Nucleoside triphosphatase I (OPG123) in Vaccinia virus

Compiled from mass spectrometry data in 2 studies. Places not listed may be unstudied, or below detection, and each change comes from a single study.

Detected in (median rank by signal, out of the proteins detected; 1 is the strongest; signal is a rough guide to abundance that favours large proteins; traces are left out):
HFFF-TERT fibroblasts (Homo sapiens with Vaccinia virus) — no. 860 of 7200 (1 study)

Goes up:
vaccinia virus 6 h vs 18 h mock, in human HFFF-TERT fibroblasts: 3.5× (n=3)
vaccinia virus 8 h vs 18 h mock, in human HFFF-TERT fibroblasts: 7.8× (n=3)
vaccinia virus 12 h vs 18 h mock, in human HFFF-TERT fibroblasts: 16× (n=3)
vaccinia virus 18 h vs 18 h mock, in human HFFF-TERT fibroblasts: 23× (n=3)
vaccinia virus vs mock, both with AraC for 6 h, in human HFFF-TERT fibroblasts: 1.8× (n=3)
vvDD-IL15 vaccinia virus infection vs mock, in human PANC-1 pancreatic carcinoma cells: 4.6× (n=4)
vvDD-IL2 vaccinia virus infection vs mock, in human PANC-1 pancreatic carcinoma cells: 3.5× (n=4)

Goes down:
MG132 (from 2 h after infection) vs no MG132, in vaccinia virus infection at 12 h, in human HFFF-TERT fibroblasts: 2.5× (n=3)

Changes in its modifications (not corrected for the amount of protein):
S547 phosphorylation (P05807): vvDD-IL2 vaccinia virus infection vs mock, in human PANC-1 pancreatic carcinoma cells: 2.5× higher (n=4)